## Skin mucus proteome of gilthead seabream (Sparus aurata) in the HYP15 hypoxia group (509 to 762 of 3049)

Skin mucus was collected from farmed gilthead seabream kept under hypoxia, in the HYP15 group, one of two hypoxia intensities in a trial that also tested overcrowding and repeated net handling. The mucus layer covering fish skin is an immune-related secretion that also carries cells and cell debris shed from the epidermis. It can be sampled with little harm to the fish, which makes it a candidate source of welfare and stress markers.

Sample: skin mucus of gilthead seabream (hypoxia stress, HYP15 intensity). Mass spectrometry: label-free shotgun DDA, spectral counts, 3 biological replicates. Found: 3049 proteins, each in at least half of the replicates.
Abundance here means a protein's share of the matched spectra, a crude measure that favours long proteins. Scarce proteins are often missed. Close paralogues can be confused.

  pfn2 (Profilin) [0.045%]
  SQOR (Sulfide:quinone oxidoreductase, mitochondrial) [0.045%]
  D0VB94 (Protein S100) [0.045%]
  RPL14 (Large ribosomal subunit protein eL14) [0.045%]
  kng1 (Cystatin kininogen-type domain-containing protein) [0.045%]
  st13 (ST13 Hsp70 interacting protein) [0.045%]
  SEPTIN10 (Septin) [0.045%]
  BTF3 (Transcription factor BTF3) [0.045%]
  A0A671XCK3 (Deoxycytidylate deaminase) [0.044%]
  LOC115573545 (Proteasome subunit alpha type) [0.044%]
  CLIC1 (Chloride intracellular channel protein) [0.044%]
  CTSZ (Cathepsin Z) [0.044%]
  RPL18A (60S ribosomal protein L18a) [0.044%]
  DPYSL2 (Dihydropyrimidinase like 2b) [0.044%]
  G3BP1 (GTPase activating protein (SH3 domain) binding protein 1) [0.044%]
  CD2AP (Osteoclast-stimulating factor 1) [0.044%]
  A6MWU3 (Small ribosomal subunit protein uS7) [0.043%]
  PARP3 (Poly [ADP-ribose] polymerase) [0.043%]
  PGM2 (Phosphoglucomutase 2) [0.043%]
  RPL13 (60S ribosomal protein L13) [0.043%]
  EIF3D (Eukaryotic translation initiation factor 3 subunit D) [0.043%]
  AK4 (GTP:AMP phosphotransferase AK3, mitochondrial) [0.043%]
  GLRX (Glutaredoxin (thioltransferase)) [0.043%]
  AGO2 (Protein argonaute-2) [0.043%]
  A0A671V8N3 (AIG1-type G domain-containing protein) [0.043%]
  BLMH (Bleomycin hydrolase) [0.043%]
  ASS1 (Argininosuccinate synthase) [0.043%]
  LOC115584132 (Keratin 18b) [0.043%]
  USP10 (Ubiquitin carboxyl-terminal hydrolase) [0.043%]
  chmp4ba (Charged multivesicular body protein 4c-like) [0.043%]
  EDC4 (Enhancer of mRNA-decapping protein 4) [0.043%]
  zgc:101810 (Zgc:101810) [0.043%]
  BPNT1 (3'(2'),5'-bisphosphate nucleotidase 1) [0.043%]
  ARPC3 (Actin-related protein 2/3 complex subunit 3) [0.043%]
  LOC115597645 (Obg-like ATPase 1) [0.043%]
  GCLC (Glutamate--cysteine ligase) [0.043%]
  RPL8 (Large ribosomal subunit protein uL2) [0.042%]
  A0A671THL7 (Ig-like domain-containing protein) [0.042%]
  mroh1 (Maestro heat-like repeat family member 1) [0.042%]
  SEC31A (Protein transport protein Sec31A) [0.042%]
  CC2D1A (Coiled-coil and C2 domain-containing protein 1B) [0.042%]
  IPO5 (Karyopherin (importin) beta 3) [0.042%]
  gmfg (Glia maturation factor) [0.042%]
  SARDH (Sarcosine dehydrogenase, mitochondrial) [0.042%]
  hk2 (Hexokinase-2) [0.042%]
  RPL27 (60S ribosomal protein L27) [0.041%]
  LOC115578017 (Epoxide hydrolase 2, cytoplasmic) [0.041%]
  HADHB (Trifunctional enzyme subunit beta, mitochondrial) [0.041%]
  npl (N-acetylneuraminate lyase) [0.041%]
  APEX1 (DNA-(apurinic or apyrimidinic site) endonuclease) [0.041%]
  SEC31B (Protein transport protein Sec31A) [0.041%]
  PSMD14 (26S proteasome non-ATPase regulatory subunit 14) [0.041%]
  PTBP1 (Polypyrimidine tract-binding protein 1) [0.041%]
  EPCAM (Epithelial cell adhesion molecule) [0.041%]
  sarnp (SAP domain containing ribonucleoprotein) [0.041%]
  ETFB (Electron transfer flavoprotein subunit beta) [0.041%]
  A0A0U1VT49 (Pyruvate kinase) [0.041%]
  LDHA (L-lactate dehydrogenase) [0.041%]
  PAFAH1B3 (Platelet-activating factor acetylhydrolase IB subunit alpha1) [0.041%]
  SF3A3 (Splicing factor 3a, subunit 3) [0.04%]
  PUF60 (Poly-U binding splicing factor b) [0.04%]
  GLO1 (Lactoylglutathione lyase) [0.04%]
  myo1eb (Osteoclast-stimulating factor 1) [0.04%]
  CAMK1 (Calcium/calmodulin dependent protein kinase I) [0.04%]
  CFL1 (Cofilin 1) [0.04%]
  SF3A1 (Splicing factor 3A subunit 1) [0.04%]
  ppp1caa (Serine/threonine-protein phosphatase) [0.04%]
  LOC115578787 (Uncharacterized LOC115578787) [0.04%]
  DBNL (Drebrin-like b) [0.04%]
  ETFA (Electron transfer flavoprotein subunit alpha, mitochondrial) [0.04%]
  UBAP2L (Ubiquitin associated protein 2-like) [0.04%]
  LOC115567534 (PYD and CARD domain containing) [0.04%]
  NSFL1C (NSFL1 cofactor p47) [0.04%]
  CDC37 (Hsp90 co-chaperone Cdc37) [0.04%]
  IFIH1 (RNA helicase) [0.04%]
  MAPRE1 (Microtubule-associated protein RP/EB family member 1) [0.039%]
  U2AF2 (Splicing factor U2AF subunit) [0.039%]
  NCKAP1 (Nck-associated protein 1) [0.039%]
  CTSD (Cathepsin D) [0.039%]
  PRMT1 (type I protein arginine methyltransferase) [0.039%]
  LOC115574957 (Bryoporin-like) [0.039%]
  PRPF19 (Pre-mRNA-processing factor 19) [0.038%]
  DDI2 (DNA-damage inducible protein 2) [0.038%]
  ALYREF (Aly/REF export factor) [0.038%]
  LOC115579010 (Proteasome subunit beta) [0.038%]
  PRDX4 (thioredoxin-dependent peroxiredoxin) [0.038%]
  XPO1 (Exportin-1) [0.038%]
  GMPS (GMP synthase [glutamine-hydrolyzing]) [0.038%]
  PPIF (Peptidyl-prolyl cis-trans isomerase) [0.038%]
  GIGYF2 (GRB10 interacting GYF protein 2) [0.038%]
  RPS11 (Small ribosomal subunit protein uS17) [0.038%]
  apnl (DELTA-sagatoxin-Srs1a-like) [0.038%]
  ISOC2 (Isochorismatase domain containing 2) [0.038%]
  DYNC1LI2 (Dynein light intermediate chain) [0.038%]
  PLCB3 (1-phosphatidylinositol 4,5-bisphosphate phosphodiesterase) [0.038%]
  KHDRBS1 (KH domain-containing, RNA-binding, signal transduction-associated protein 1) [0.038%]
  SNU13 (NHP2-like protein 1) [0.038%]
  NAA15 (N-alpha-acetyltransferase 15, NatA auxiliary subunit) [0.038%]
  COPS4 (COP9 signalosome complex subunit 4) [0.038%]
  PSMD4 (26S proteasome non-ATPase regulatory subunit 4) [0.038%]
  EEA1 (Early endosome antigen 1) [0.038%]
  LOC115574765 (Mucin-5AC-like) [0.038%]
  ewsr1b (EWS RNA-binding protein 1b) [0.038%]
  PRPF39 (Pre-mRNA-processing factor 39) [0.038%]
  zyx (Zyxin) [0.037%]
  RPL9 (Large ribosomal subunit protein uL6) [0.037%]
  RPL24 (Large ribosomal subunit protein eL24) [0.037%]
  CPNE1 (Copine-3) [0.037%]
  HNRNPU (Heterogeneous nuclear ribonucleoprotein U) [0.037%]
  arhgap17b (Rho GTPase-activating protein 17) [0.037%]
  GLDC (Glycine cleavage system P protein) [0.037%]
  CTPS1 (CTP synthase) [0.037%]
  VPS35 (Vacuolar protein sorting-associated protein 35) [0.037%]
  c5 (Complement component 5) [0.036%]
  RPL27A (Large ribosomal subunit protein uL15) [0.036%]
  FKBP3 (peptidylprolyl isomerase) [0.036%]
  DYNC1I2 (Dynein cytoplasmic 1 intermediate chain 2) [0.036%]
  CMBL (Carboxymethylenebutenolidase homolog) [0.036%]
  pafah1b1 (Lissencephaly-1 homolog) [0.036%]
  ALDOC (Fructose-bisphosphate aldolase) [0.036%]
  PLCD1 (Phosphoinositide phospholipase C) [0.036%]
  SSB (Small RNA binding exonuclease protection factor La) [0.036%]
  SF1 (Branchpoint-bridging protein) [0.036%]
  DLST (Dihydrolipoyllysine-residue succinyltransferase component of 2-oxoglutarate dehydrogenase complex, mitochondrial) [0.036%]
  PSMB2 (Proteasome subunit beta) [0.036%]
  PSMB3 (Proteasome subunit beta) [0.036%]
  COPB2 (Coatomer subunit beta') [0.036%]
  GST3 (Glutathione S-transferase) [0.036%]
  si:dkey-250d21.1 (Uncharacterized LOC115594137) [0.036%]
  RPS7 (40S ribosomal protein S7) [0.036%]
  PSMB8 (Proteasome subunit beta) [0.036%]
  SNX5 (Sorting nexin) [0.036%]
  PSAT1 (Phosphoserine aminotransferase) [0.036%]
  NOP56 (Nucleolar protein 56) [0.036%]
  GMPR2 (GMP reductase) [0.036%]
  DDAH1 (Dimethylarginine dimethylaminohydrolase 1) [0.036%]
  FUCA1 (Alpha-L-fucosidase) [0.036%]
  pdha1a (Pyruvate dehydrogenase E1 component subunit alpha) [0.036%]
  PFKL (ATP-dependent 6-phosphofructokinase) [0.035%]
  A0A671W8I2 (Uncharacterized protein) [0.035%]
  PPM1G (Protein phosphatase 1G) [0.035%]
  STARD10 (START domain-containing protein 10) [0.035%]
  ppp1r13l (Protein phosphatase 1, regulatory subunit 13 like) [0.035%]
  NOP58 (Nucleolar protein 58) [0.035%]
  SH3BGRL (SH3 domain-binding glutamic acid-rich-like protein) [0.035%]
  MYH10 (Myosin heavy chain 10) [0.035%]
  FAHD2A (Fumarylacetoacetate hydrolase domain containing 2A) [0.035%]
  GART (Trifunctional purine biosynthetic protein adenosine-3) [0.035%]
  DDX5 (RNA helicase) [0.035%]
  mapk13 (mitogen-activated protein kinase) [0.035%]
  ANP32E (Acidic leucine-rich nuclear phosphoprotein 32 family member) [0.035%]
  zgc:153284 (SH3 domain-binding glutamic acid-rich-like protein 3) [0.035%]
  Cu-Zn-SOD (Superoxide dismutase) [0.035%]
  MCTS2 (Malignant T-cell-amplified sequence) [0.035%]
  LOC115578174 (Microfibril-associated glycoprotein 4-like) [0.034%]
  RPS15A (Small ribosomal subunit protein uS8) [0.034%]
  si:ch211-243g18.2 (Si:ch211-243g18.2) [0.034%]
  TES (Testin) [0.034%]
  LOC115587515 (RNA helicase) [0.034%]
  txnb (Thioredoxin) [0.034%]
  MAP2K2 (Dual specificity mitogen-activated protein kinase kinase 2) [0.034%]
  EFHD2 (EF-hand domain family, member D2) [0.034%]
  PRRC2C (Proline rich coiled-coil 2C) [0.034%]
  ACOT9 (Acyl-CoA thioesterase 9, tandem duplicate 1) [0.034%]
  LOC115593266 (Alpha-synuclein-like) [0.034%]
  NAA10 (N-terminal amino-acid N(alpha)-acetyltransferase NatA) [0.034%]
  RTCB (RNA-splicing ligase RtcB homolog) [0.034%]
  A0A671XV86 (Serine/threonine-protein phosphatase 2A 55 kDa regulatory subunit B) [0.034%]
  LOC115566136 (Proteoglycan 4-like) [0.034%]
  H2AZ2 (Histone H2A) [0.034%]
  EIF5 (Eukaryotic translation initiation factor 5) [0.034%]
  PPP2R5A (Serine/threonine protein phosphatase 2A regulatory subunit) [0.034%]
  pglyrp5 (Peptidoglycan recognition protein 5) [0.034%]
  ATP1A1 (Sodium/potassium-transporting ATPase subunit alpha) [0.033%]
  A0A190KRF1 (F-lectin) [0.033%]
  OSGEP (N(6)-L-threonylcarbamoyladenine synthase) [0.033%]
  seta (SET nuclear proto-onco) [0.033%]
  HINT2 (Histidine triad nucleotide binding protein 2) [0.033%]
  RPL31 (Large ribosomal subunit protein eL31) [0.033%]
  tmsb1 (Thymosin beta) [0.033%]
  MAP2K6 (mitogen-activated protein kinase kinase) [0.033%]
  SUCLA2 (Succinate--CoA ligase) [0.033%]
  MTHFD1 (C-1-tetrahydrofolate synthase, cytoplasmic) [0.033%]
  L2HGDH (L-2-hydroxyglutarate dehydrogenase, mitochondrial) [0.033%]
  AIMP1 (Aminoacyl tRNA synthetase complex interacting multifunctional protein 1a) [0.033%]
  GOLGA4 (Golgin A4) [0.033%]
  PFAS (Phosphoribosylformylglycinamidine synthase) [0.033%]
  tsg101a (Tumor susceptibility 101a) [0.033%]
  ADA (Adenosine deaminase) [0.033%]
  AP2B1 (AP complex subunit beta) [0.033%]
  GFUS (GDP-L-fucose synthase) [0.033%]
  LOC115594230 (Caspase a) [0.033%]
  psmb12 (proteasome endopeptidase complex) [0.033%]
  NDRG1 (N-myc downstream regulated 1a) [0.033%]
  A0A671YKH2 (Peptidyl-prolyl cis-trans isomerase) [0.033%]
  PREP (Prolyl endopeptidase) [0.033%]
  cab39l1 (Calcium binding protein 39, like 1) [0.033%]
  THOP1 (Thimet oligopeptidase) [0.033%]
  fam83hb (Family with sequence similarity 83 member Hb) [0.033%]
  A0A671XPW7 (Fucolectin tachylectin-4 pentraxin-1 domain-containing protein) [0.032%]
  UROD (Uroporphyrinogen decarboxylase) [0.032%]
  IL16 (Interleukin 16) [0.032%]
  s100u (S100 calcium binding protein U) [0.032%]
  ATG7 (Ubiquitin-like modifier-activating enzyme ATG7) [0.032%]
  EIF3G (Eukaryotic translation initiation factor 3 subunit G) [0.032%]
  LOC115572251 (peptidylprolyl isomerase) [0.032%]
  EFTUD2 (116 kDa U5 small nuclear ribonucleoprotein component) [0.032%]
  HNRNPAB (Heterogeneous nuclear ribonucleoprotein A/B) [0.032%]
  SNX2 (Sorting nexin-2) [0.032%]
  fam83ha (Protein FAM83H-like) [0.032%]
  UCHL5 (Ubiquitin carboxyl-terminal hydrolase) [0.031%]
  LOC115585627 (Intermediate filament protein ON3-like) [0.031%]
  PCCB (Propionyl-CoA carboxylase beta chain, mitochondrial) [0.031%]
  FLII (Protein flightless-1 homolog) [0.031%]
  usp24 (Ubiquitin carboxyl-terminal hydrolase 24) [0.031%]
  TJP2 (Tight junction protein 2a (zona occludens 2)) [0.031%]
  EIF3J (Eukaryotic translation initiation factor 3 subunit J) [0.031%]
  DENR (Density-regulated protein) [0.031%]
  atp6v1e1b (ATPase H+ transporting V1 subunit E1b) [0.031%]
  tstd1 (Thiosulfate sulfurtransferase like domain containing 1) [0.031%]
  RPL38 (Large ribosomal subunit protein eL38) [0.031%]
  niban1a (Niban apoptosis regulator 1a) [0.031%]
  PCBP2 (Poly(rC) binding protein 2) [0.031%]
  LOC115575887 (C-factor-like) [0.031%]
  AP2A1 (AP-2 complex subunit alpha) [0.031%]
  CTNND1 (Catenin delta 1) [0.031%]
  PARP1 (Poly [ADP-ribose] polymerase) [0.031%]
  RPS17 (Small ribosomal subunit protein eS17) [0.031%]
  CRYL1 (Crystallin, lambda 1) [0.031%]
  EIF3H (Eukaryotic translation initiation factor 3 subunit H) [0.031%]
  RAB5C (small monomeric GTPase) [0.031%]
  RPL36 (60S ribosomal protein L36) [0.031%]
  AKR1A1 (alcohol dehydrogenase (NADP(+))) [0.031%]
  asap2b (ArfGAP with SH3 domain, ankyrin repeat and PH domain 2b) [0.031%]
  AK1 (Adenylate kinase isoenzyme 1) [0.031%]
  LOC115590221 (Acidic leucine-rich nuclear phosphoprotein 32 family member) [0.031%]
  RAB7A (RAB7A, member RAS oncogene family) [0.031%]
  casp1 (Caspase-1) [0.031%]
  LTA4H (Leukotriene A(4) hydrolase) [0.031%]
  MYG1 (Myg1 exonuclease) [0.031%]
  plin3 (Perilipin) [0.031%]
  oxsr1 (non-specific serine/threonine protein kinase) [0.031%]
  RPS15 (40S ribosomal protein S15) [0.031%]
  eif4e1c (Eukaryotic translation initiation factor 4E family member 1c) [0.031%]
  SEPTIN9 (Septin 9a) [0.03%]
  lima1a (LIM domain and actin binding 1a) [0.03%]
  LRPPRC (Leucine rich pentatricopeptide repeat containing) [0.03%]
  ACTL6A (Actin-like protein 6A) [0.03%]
  RGN (Regucalcin) [0.03%]
  FCGBP (Fc gamma binding protein) [0.03%]
  RPL15 (Ribosomal protein L15) [0.03%]
  zgc:101858 (Zgc:101858) [0.03%]
  LOC115571285 (Echotoxin-2-like) [0.03%]
  TFG (Trafficking from ER to golgi regulator) [0.03%]